## Crybb2 (Beta-crystallin B2) in Mus musculus [P62696]

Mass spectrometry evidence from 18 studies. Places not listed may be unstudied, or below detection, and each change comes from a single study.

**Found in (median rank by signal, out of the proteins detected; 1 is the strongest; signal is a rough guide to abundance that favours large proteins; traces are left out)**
lens fiber cells: #3 of 2300 (1 study)
lens: #60 of 3100 (2 studies, 57 to 62)
cornea (Mus musculus with Homo sapiens): #70 of 830 (1 study)
retina: #290 of 4500 (9 studies, middle half 110 to 700)
neural retina: #310 of 5300 (1 study)
cornea: #410 of 1000 (2 studies, 340 to 480)
thoracic aorta: #5200 of 7900 (1 study)

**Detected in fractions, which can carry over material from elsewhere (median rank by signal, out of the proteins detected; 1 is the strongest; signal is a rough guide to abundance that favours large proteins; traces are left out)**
lens, membranes: #2 of 330 (1 study)
lens, cytoskeleton: #5 of 200 (1 study)
retina photoreceptor segments, photoreceptor segments: #640 of 3000 (1 study)

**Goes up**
postnatal day 1 vs embryonic day 15.5, wild type, in whole lenses of postnatal day 1 C57BL/6J mice vs whole lenses of embryonic day 15.5 C57BL/6J mice: 5× (n=3)
postnatal day 30 vs postnatal day 1, wild type, in whole lenses of postnatal day 30 C57BL/6J mice vs whole lenses of postnatal day 1 C57BL/6J mice: 61× (n=3)

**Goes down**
K6W-Ub transgenic vs wild type, at postnatal day 1, in whole lenses of postnatal day 1 C57BL/6J mice: 1.4× (n=3)

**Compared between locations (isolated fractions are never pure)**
outer nuclear layer vs photoreceptor segments, in control mice, in Mus musculus: 5× lower (n=6)